Title: Polar metabolites in raw Green Anjou pear (Pyrus communis) by HILIC LC-MS, negative mode

Anjou pears bought at grocery stores were prepared as eaten, freeze-dried and pulverized, then analysed for polar metabolites. Like apple, pear is in the rose family and carries much of its sugar as sorbitol. The method favours acids and sugars, and rank reflects ionization as well as abundance.

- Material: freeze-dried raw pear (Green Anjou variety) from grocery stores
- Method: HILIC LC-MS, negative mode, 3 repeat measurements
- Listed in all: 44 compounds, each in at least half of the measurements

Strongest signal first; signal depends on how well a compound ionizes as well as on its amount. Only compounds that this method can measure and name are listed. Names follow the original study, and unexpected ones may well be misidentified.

- Malic acid
- Mannitol or Sorbitol
- Fructose
- Glucose
- Quinic acid
- Sucrose
- Xylose
- Pentonic acid (tentative)
- Citramalic acid
- Gluconic acid
- 3-Hydroxy-3-methylglutaric acid
- Arabonic acid or Xylonic acid
- Succinic acid
- 2-Isopropylmalic acid
- myo-Inositol
- Erythronic acid (tentative)
- Shikimic acid
- Ribonic acid
- Glyceric acid
- Galactonic acid
- Lyxonic acid
- Gulonic acid (tentative)
- Arabitol or Xylitol
- Methylsuccinic acid
- Ribose
- Glycerophosphoglycerol
- 3-Hydroxyadipic acid
- Fumaric acid
- Ribitol
- 2,4-Dihydroxybutyric acid
- Glucoheptose
- 2,3-Dihydroxy-2-methylbutyric acid
- 3-Deoxy-D-manno-octulosonic acid
- Erythritol
- Glucuronic acid
- Tricarballylic acid
- Dehydroascorbic acid
- UDP-glucose
- 3-Dehydroshikimic acid
- Ribulose or Xylulose
- Salicylic acid
- 3-Hydroxysuberic acid
- UDP-galactose
- 3-Methylglutaric acid or 2-Methylglutaric acid

The mannitol-or-sorbitol peak ranks second, consistent with pear's well-known sorbitol content. Fructose exceeds glucose and sucrose, typical of pear fruit. Quinic and shikimic acids are related precursors of plant phenolic compounds.